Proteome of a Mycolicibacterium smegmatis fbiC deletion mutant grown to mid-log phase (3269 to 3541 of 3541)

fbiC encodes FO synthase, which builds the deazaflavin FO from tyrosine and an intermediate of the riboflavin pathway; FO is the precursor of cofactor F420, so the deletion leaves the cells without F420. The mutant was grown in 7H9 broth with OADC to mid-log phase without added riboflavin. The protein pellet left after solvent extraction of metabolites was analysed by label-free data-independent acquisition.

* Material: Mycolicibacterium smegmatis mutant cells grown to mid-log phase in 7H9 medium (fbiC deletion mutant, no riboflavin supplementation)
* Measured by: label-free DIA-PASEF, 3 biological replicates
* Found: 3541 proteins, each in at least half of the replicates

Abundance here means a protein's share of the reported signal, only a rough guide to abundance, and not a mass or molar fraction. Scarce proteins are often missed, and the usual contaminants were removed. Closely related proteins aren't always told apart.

transcriptional regulator, TetR family protein (MSMEG_6537): 18 ppm; Mammalian cell entry protein (MSMEG_0142): 18 ppm; phytoene dehydrogenase (MSMEG_5667): 18 ppm; methyltransferase, putative, family protein (MSMEG_1501): 18 ppm; pentachlorophenol 4-monooxygenase (MSMEG_1699): 18 ppm; Uncharacterized protein (MSMEG_0892): 17 ppm; Uncharacterized protein (MSMEG_5091): 17 ppm; universal stress protein family protein (MSMEG_3939): 17 ppm; Uncharacterized protein (MSMEG_4599): 17 ppm; ribonuclease inhibitor (MSMEG_0209): 17 ppm.
glutamine synthetase, catalytic domain (glnA): 17 ppm; transcriptional regulator, GntR family protein, putative (MSMEG_2480): 17 ppm; probable serine/threonine-protein kinase PknH, putative (MSMEG_4595): 17 ppm; transcriptional regulatory protein (MSMEG_4053): 17 ppm; tagatose-1,6-bisphosphate aldolase GatY (MSMEG_0898): 17 ppm; Methyltransferase domain-containing protein (MSMEG_6231): 17 ppm; short chain dehydrogenase (MSMEG_5584): 17 ppm; hydroxypyruvate isomerase, putative (MSMEG_5478): 17 ppm; oxidoreductase, short chain dehydrogenase/reductase family protein (MSMEG_5632): 17 ppm; Secreted protein (MSMEG_2958): 17 ppm.
ER-bound oxygenase mpaB/mpaB'/Rubber oxygenase catalytic domain-containing protein (MSMEG_5767): 17 ppm; Glyoxalase (MSMEG_5560): 17 ppm; [NiFe] hydrogenase, gamma subunit, putative (MSMEG_3930): 17 ppm; short-chain dehydrogenase/reductase SDR (MSMEG_6823): 17 ppm; conserved domain protein (MSMEG_3141): 17 ppm, found in 2 of 3; GAF domain protein, putative (MSMEG_6492): 17 ppm; L-carnitine dehydratase/bile acid-inducible protein F (MSMEG_4834): 17 ppm; transcriptional regulatory protein (MSMEG_2179): 17 ppm; ATP/GTP-binding protein (MSMEG_1640): 17 ppm; Beta-ketoacyl-[acyl-carrier-protein] synthase III (MSMEG_3951): 17 ppm.
alkanesulfonate monooxygenase (MSMEG_4539): 17 ppm; DNA-binding protein (MSMEG_3132): 17 ppm; TetR-family protein transcriptional regulator (MSMEG_1700): 17 ppm; pyridoxamine 5'-phosphate oxidase family protein (MSMEG_6576): 16 ppm; ADP-ribosyltransferse (MSMEG_1870): 16 ppm; Polyketide cyclase / dehydrase and lipid transport (MSMEG_2809): 16 ppm; transcriptional regulator, BadM/Rrf2 family protein (MSMEG_1335): 16 ppm, found in 2 of 3; carotenoid oxygenase (MSMEG_5609): 16 ppm, found in 2 of 3; acyl-CoA synthase (MSMEG_0257): 16 ppm; two-component system, regulatory protein (MSMEG_6236): 16 ppm.
Phosphate-import protein PhnD (phnD): 16 ppm; PfkB-family protein carbohydrate kinase (MSMEG_3785): 16 ppm; acyl-CoA dehydrogenase family protein (MSMEG_2191): 16 ppm; ER-bound oxygenase mpaB/mpaB'/Rubber oxygenase catalytic domain-containing protein (MSMEG_6811): 16 ppm; putative dehydrogenase (MSMEG_0196): 16 ppm; Phytase (MSMEG_0772): 16 ppm; Uncharacterized protein (MSMEG_0989): 16 ppm; Phosphodiesterase (MSMEG_6210): 16 ppm; acetyl-/propionyl-coenzyme A carboxylase alpha chain (MSMEG_5493): 16 ppm; oxidoreductase (MSMEG_5466): 16 ppm.
amino acid permease, putative (MSMEG_6735): 16 ppm; antibiotic biosynthesis monooxygenase (MSMEG_1979): 16 ppm; amidohydrolase 2 (MSMEG_6547): 16 ppm; transcriptional regulator, TetR family protein (MSMEG_5811): 16 ppm; Inositol 2-dehydrogenase (iolG): 16 ppm; probable conserved mce associated membrane protein (MSMEG_0143): 16 ppm; SUF system FeS assembly protein, NifU family protein (MSMEG_3126): 16 ppm; GPP34 family phosphoprotein (MSMEG_5264): 16 ppm; two-component system response regulator (MSMEG_2064): 16 ppm; ATP-dependent transcriptional regulator (MSMEG_1598): 15 ppm.
Uncharacterized protein (MSMEG_3893): 15 ppm; integral membrane protein (MSMEG_5178): 15 ppm; amidohydrolase 2 (MSMEG_1975): 15 ppm, found in 2 of 3; transcriptional regulator (MSMEG_4430): 15 ppm; ABC transporter branched chain amino acid transport permease (MSMEG_3248): 15 ppm; D-ribose-binding periplasmic protein RbsB (MSMEG_4172): 15 ppm; major facilitator superfamily protein (MSMEG_4087): 15 ppm; transcriptional regulator (MSMEG_2182): 15 ppm; Pre-mycofactocin glycosyltransferase (mftF): 15 ppm; LpqM protein (MSMEG_4913): 15 ppm.
DUF4878 domain-containing protein (MSMEG_2420): 15 ppm; Peptide chaperone MftB (mftB): 15 ppm; OsmC-like protein (MSMEG_0552): 15 ppm; transcriptional regulator, TetR family protein (MSMEG_5850): 15 ppm; IS1137, transposase orfA (MSMEG_1720): 15 ppm; HD domain protein (MSMEG_0890): 15 ppm; kinase, pfkB family protein (MSMEG_6801): 15 ppm; methyltransferase small domain superfamily protein (MSMEG_4544): 15 ppm; putative acyl-CoA dehydrogenase (MSMEG_5491): 15 ppm; sensor histidine kinase (MSMEG_5158): 15 ppm.
cobalt transport protein (MSMEG_4469): 15 ppm; para-aminobenzoate synthase, component I (pabB): 15 ppm; vanillin dehydrogenase (MSMEG_4038): 15 ppm; 3-methyladenine DNA glycosylase (MSMEG_3639): 14 ppm; HTH-type transcriptional repressor LfrR (lfrR): 14 ppm, found in 2 of 3; ErfK/YbiS/YcfS/YnhG family protein (MSMEG_4745): 14 ppm; iron permease FTR1 (MSMEG_5418): 14 ppm; DNA-binding protein (MSMEG_6729): 14 ppm; L-ribulose-5-phosphate 4-epimerase UlaF (MSMEG_1714): 14 ppm; serine/threonine-protein kinase PknD (MSMEG_1200): 14 ppm.
metallopeptidase, zinc binding (MSMEG_3000): 14 ppm; penicillin-binding protein 4 (MSMEG_5637): 14 ppm; 3-ketosteroid dehydrogenase (MSMEG_2867): 14 ppm; methyltransferase type 12 (MSMEG_2067): 14 ppm; transcriptional regulator, LysR family protein (MSMEG_6677): 14 ppm; glycosyl transferase, family protein 2 (MSMEG_5963): 14 ppm, found in 2 of 3; putative acyl-CoA dehydrogenase (MSMEG_5994): 14 ppm; O-methyltransferase, family protein 3 (MSMEG_5003): 14 ppm; D-alanyl-D-alanine carboxypeptidase (MSMEG_2433): 14 ppm; Lipase (MSMEG_4148): 14 ppm.
DeoR-family protein transcriptional regulator (MSMEG_0503): 14 ppm; Deazaflavin-dependent nitroreductase family protein (MSMEG_3909): 13 ppm; helix-turn-helix, Fis-type (MSMEG_0579): 13 ppm; Luciferase-like domain-containing protein (MSMEG_3809): 13 ppm; methylesterase (MSMEG_2343): 13 ppm, found in 2 of 3; Uncharacterized protein (MSMEG_1632): 13 ppm; conserved membrane-spanning protein (MSMEG_5278): 13 ppm; anti-anti-sigma factor (MSMEG_6127): 13 ppm; DNA-binding response regulator, LuxR family protein (MSMEG_0105): 13 ppm; Uncharacterized protein (MSMEG_2733): 13 ppm.
putative carboxylesterase/lipase (MSMEG_6852): 13 ppm; TetR family protein transcriptional regulator (MSMEG_3452): 13 ppm; 5-oxovalerate dehydrogenase (MSMEG_1158): 13 ppm; Mce protein (MSMEG_5208): 13 ppm, found in 2 of 3; ABC transporter, nucleotide binding/ATPase protein (MSMEG_0556): 13 ppm, found in 2 of 3; molybdate ABC transporter, permease protein (modB): 13 ppm; oxidoreductase (MSMEG_4565): 13 ppm; Metallo-beta-lactamase domain-containing protein (MSMEG_5509): 13 ppm; transcriptional regulator, TetR family protein (MSMEG_0656): 13 ppm; Replication protein (MSMEG_5591): 13 ppm.
probable conserved transmembrane protein (MSMEG_0315): 13 ppm; succinate semialdehyde dehydrogenase (MSMEG_3304): 13 ppm, found in 2 of 3; epoxide hydrolase (MSMEG_6719): 13 ppm; tetratricopeptide repeat family protein (MSMEG_4339): 13 ppm; Lyase (MSMEG_0212): 12 ppm; major facilitator superfamily protein (MSMEG_1477): 12 ppm; 3-oxoacyl-ACP synthase (MSMEG_3953): 12 ppm; acetolactate synthase (ilvB2): 12 ppm; acyl-CoA dehydrogenase fadE12 (MSMEG_5494): 12 ppm; acetyl-/propionyl-coenzyme A carboxylase alpha chain (MSMEG_0334): 12 ppm.
integral membrane protein (MSMEG_6221): 12 ppm; DUF3046 domain-containing protein (MSMEG_2700): 12 ppm; nitrate reductase, alpha subunit (MSMEG_5140): 12 ppm, found in 2 of 3; UvrD-like helicase C-terminal domain-containing protein (MSMEG_1288): 12 ppm; Integrase SAM-like N-terminal domain-containing protein (MSMEG_6656): 12 ppm; PE-PPE domain-containing protein (MSMEG_5501): 12 ppm; HTH-type transcriptional regulator EthR (ethR): 12 ppm; putative TetR-family protein transcriptional regulator (MSMEG_3834): 12 ppm; Kumamolisin (MSMEG_1617): 12 ppm; arginine repressor (argR): 12 ppm.
putative cytochrome P450 123 (MSMEG_5038): 12 ppm; transporter, major facilitator family protein (MSMEG_0818): 12 ppm, found in 2 of 3; transcriptional regulator, LysR family protein (MSMEG_1985): 12 ppm; ESX-1 secretion-associated protein EspA/EspE-like domain-containing protein (MSMEG_0078): 12 ppm; FAD dependent oxidoreductase (MSMEG_0670): 12 ppm, found in 2 of 3; Uncharacterized protein (MSMEG_0558): 12 ppm; malyl-CoA lyase (MSMEG_6644): 11 ppm; Transmembrane protein (MSMEG_6143): 11 ppm; Ribonuclease (MSMEG_0208): 11 ppm, found in 2 of 3; FAD dependent oxidoreductase, putative (MSMEG_0175): 11 ppm, found in 2 of 3.
glycosyl transferase, family protein 2 (MSMEG_0995): 11 ppm; succinate-semialdehyde dehydrogenase (MSMEG_3007): 11 ppm; oxidoreductase, 2-nitropropane dioxygenase family protein (MSMEG_3519): 11 ppm; pesticide degrading monooxygenase (MSMEG_5001): 11 ppm; RNA polymerase sigma-70 factor (MSMEG_1747): 11 ppm, found in 2 of 3; glycine betaine transporter OpuD (MSMEG_1883): 11 ppm; hydrolase, alpha/beta fold family protein (MSMEG_6710): 11 ppm; phytoene dehydrogenase (MSMEG_2347): 11 ppm, found in 2 of 3; molybdopterin oxidoreductase (MSMEG_3521): 11 ppm; Uncharacterized protein (MSMEG_5890): 11 ppm.
nicotine dehydrogenase chain A (MSMEG_2463): 11 ppm; Transmembrane protein (MSMEG_6500): 11 ppm; DNA-binding response regulator, PhoP family protein (MSMEG_2916): 11 ppm; urease accessory protein UreE 1 (MSMEG_1091): 11 ppm, found in 2 of 3; propanediol utilization protein PduA (MSMEG_0272): 11 ppm, found in 2 of 3; 2,6-dihydroxypyridine hydroxylase (MSMEG_6489): 11 ppm; TetR-family protein transcriptional regulator (MSMEG_4033): 11 ppm; transcriptional regulator (MSMEG_5301): 11 ppm; Transmembrane protein (MSMEG_5527): 10 ppm; Activator of Hsp90 ATPase homologue 1/2-like C-terminal domain-containing protein (MSMEG_6760): 10 ppm.
hydrogen:quinone oxidoreductase (MSMEG_2719): 10 ppm; Rieske 2Fe-2S domain protein (MSMEG_0657): 10 ppm; two-component system response regulator (MSMEG_3447): 10 ppm; Uncharacterized protein (MSMEG_6504): 10 ppm; acyl-CoA synthase (MSMEG_5649): 10 ppm; DUF779 domain-containing protein (MSMEG_0901): 10 ppm; Uncharacterized protein (MSMEG_5298): 10 ppm; transcriptional regulator, LacI family protein (MSMEG_2011): 10 ppm; copper methylamine oxidase (MSMEG_3847): 10 ppm; amidohydrolase family protein (MSMEG_4063): 10 ppm.
Cyclase (MSMEG_4048): 10 ppm; acetylcholinesterase (MSMEG_1432): 10 ppm, found in 2 of 3; fmnh2-utilizing oxygenase (MSMEG_2177): 10 ppm; transcriptional regulator, GntR family protein (MSMEG_5731): 10 ppm; conserved protein, DUF59 (MSMEG_3127): 10 ppm; Rieske iron-sulfur protein (MSMEG_6548): 9.9 ppm, found in 2 of 3; AB hydrolase-1 domain-containing protein (MSMEG_6533): 9.9 ppm; CsbD family protein (MSMEG_1950): 9.7 ppm; SRPBCC family protein (MSMEG_1489): 9.6 ppm; Uncharacterized protein (MSMEG_1592): 9.6 ppm.
Methyltransferase type 12 domain-containing protein (MSMEG_1744): 9.6 ppm; monooxygenase (MSMEG_5519): 9.5 ppm; DUF1023 domain-containing protein (MSMEG_0365): 9.5 ppm; PPE family protein (MSMEG_5989): 9.4 ppm; Secreted protein (MSMEG_3592): 9.3 ppm, found in 2 of 3; transcriptional regulator, TetR family protein (MSMEG_4024): 9.3 ppm; IgiC, putative (MSMEG_4610): 9.3 ppm; oxidoreductase, 2-nitropropane dioxygenase family protein (MSMEG_1660): 9.3 ppm; PE-PGRS family protein (MSMEG_6033): 9.2 ppm; putative NagC regulator (MSMEG_0316): 9.2 ppm.
carbohydrate kinase (MSMEG_0504): 9.1 ppm; transcriptional regulator (MSMEG_2682): 9 ppm; bacterial extracellular solute-binding protein, family protein 5 (MSMEG_4545): 9 ppm, found in 2 of 3; two-component system sensor kinase (MSMEG_0854): 9 ppm; peptidyl-prolyl cis-trans isomerase (MSMEG_2973): 8.9 ppm; transcriptional regulator, IclR family protein (MSMEG_4174): 8.9 ppm; PAS domain-containing protein (MSMEG_2192): 8.8 ppm; HupF/HypC family protein (MSMEG_2707): 8.8 ppm; alcohol dehydrogenase, zinc-containing (MSMEG_0303): 8.8 ppm, found in 2 of 3; ISMsm2, transposase (MSMEG_0054): 8.5 ppm.
alkaline phosphatase (MSMEG_1012): 8.5 ppm; D-2-hydroxyglutarate dehydrogenase (MSMEG_5045): 8.5 ppm; dTDP-glucose 4,6-dehydratase (MSMEG_4136): 8.3 ppm; sugar transport protein (MSMEG_3536): 8.3 ppm, found in 2 of 3; muconolactone delta-isomerase (MSMEG_4045): 8.3 ppm, found in 2 of 3; flavoprotein involved in K+ transport (MSMEG_0569): 8.2 ppm, found in 2 of 3; oxidoreductase (MSMEG_3318): 8.2 ppm; virulence factor Mce family protein (MSMEG_0134): 8.1 ppm, found in 2 of 3; transcriptional repressor, CopY family protein (MSMEG_3630): 8.1 ppm; invasin 1 (MSMEG_3146): 8.1 ppm.
transcriptional repressor, TetR family protein, putative (MSMEG_4825): 8 ppm; transcriptional regulator, ArsR family protein (MSMEG_3497): 8 ppm, found in 2 of 3; rhamnulokinase (rhaB): 7.9 ppm; ATP synthase F0, A subunit (atpB): 7.8 ppm, found in 2 of 3; transcriptional regulator, GntR family protein (MSMEG_6745): 7.8 ppm; caax amino protease family protein (MSMEG_5821): 7.8 ppm; 2-isopropylmalate synthase LeuA allosteric (dimerisation) domain-containing protein (MSMEG_1008): 7.7 ppm, found in 2 of 3; spou rRNA methylase family protein (MSMEG_0739): 7.7 ppm; ABC transporter permease protein (MSMEG_1086): 7.7 ppm; putative TetR family protein receptor protein (MSMEG_0561): 7.7 ppm.
phenolpthIocerol synthesis type-i polyketide synthase ppse (MSMEG_3168): 7.7 ppm; transcriptional regulator, AraC family protein (MSMEG_6839): 7.7 ppm; 3-hydroxybutyrate dehydrogenase (MSMEG_6026): 7.2 ppm; acetyl-CoA acetyltransferase (MSMEG_5996): 7.2 ppm; transcriptional regulator, TetR family protein domain protein, putative (MSMEG_2368): 7.1 ppm, found in 2 of 3; deoxyribodipyrimidine photo-lyase (MSMEG_2576): 7 ppm; SMP-30/Gluconolactonase/LRE-like region domain-containing protein (MSMEG_5629): 6.9 ppm, found in 2 of 3; integral membrane protein (MSMEG_6614): 6.7 ppm; Multifunctional non-homologous end joining protein LigD (ligD): 6.6 ppm, found in 2 of 3; aldehyde dehydrogenase (NAD) family protein (MSMEG_2552): 6.5 ppm.
ectoine hydroxylase (thpD): 6.5 ppm; aldehyde oxidase and xanthine dehydrogenase, molybdopterin binding (MSMEG_0684): 6.4 ppm, found in 2 of 3; LpqU protein (MSMEG_5416): 6.4 ppm; regulatory protein (MSMEG_1928): 6.4 ppm; transcriptional regulator (MSMEG_0878): 6.3 ppm; DUF1989 domain-containing protein (MSMEG_2185): 6.2 ppm; nudix hydrolase (MSMEG_6617): 5.9 ppm, found in 2 of 3; DNA-binding protein (MSMEG_3292): 5.7 ppm; cytochrome P450 51 (MSMEG_5863): 5.7 ppm; carbon monoxide dehydrogenase subunit G (CoxG) superfamily protein (MSMEG_2455): 5.5 ppm, found in 2 of 3.
putative transcriptional regulator (MSMEG_0735): 5.4 ppm, found in 2 of 3; Mycofactocin precursor peptide peptidase (mftE): 5.3 ppm; regulatory protein, AsnC/Lrp (MSMEG_4457): 5.3 ppm; starvation-sensing protein RspA (MSMEG_2909): 5.2 ppm; oxidoreductase, aldo/keto reductase family protein (MSMEG_4093): 5.1 ppm, found in 2 of 3; Anti-sigma-D factor RsdA sigma factor binding region domain-containing protein (MSMEG_1600): 5.1 ppm; Uncharacterized protein (MSMEG_3343): 5 ppm, found in 2 of 3; acyl-CoA dehydrogenase (MSMEG_0714): 4.6 ppm, found in 2 of 3; catechol 1,2-dioxygenase (catA): 4.5 ppm; phytoene synthase (MSMEG_2346): 4.4 ppm, found in 2 of 3.
regulatory protein (MSMEG_4370): 4.3 ppm, found in 2 of 3; probable cutinase (MSMEG_1526): 4.2 ppm, found in 2 of 3; SnoaL-like domain-containing protein (MSMEG_3353): 3.8 ppm, found in 2 of 3; probable enoyl-CoA hydratase (MSMEG_2047): 3.7 ppm; phosphoglycerate mutase (MSMEG_6088): 3.5 ppm, found in 2 of 3; ESX-3 secretion system ATPase EccB3 (eccB3): 3.2 ppm; IclR-family protein transcriptional regulator (MSMEG_2507): 3.2 ppm, found in 2 of 3; beta-ketothiolase (MSMEG_1896): 3.2 ppm, found in 2 of 3; ErfK/YbiS/YcfS/YnhG family protein (MSMEG_1322): 3.1 ppm, found in 2 of 3; transcriptional regulator LacI family protein (MSMEG_6376): 3 ppm, found in 2 of 3.
putative aliphatic sulfonates transport ATP-binding protein SsuB (MSMEG_4587): 2.8 ppm, found in 2 of 3; zinc-binding alcohol dehydrogenase family protein (MSMEG_3615): 2.4 ppm, found in 2 of 3; peroxisomal-coenzyme A synthetase (MSMEG_5295): 1.7 ppm, found in 2 of 3.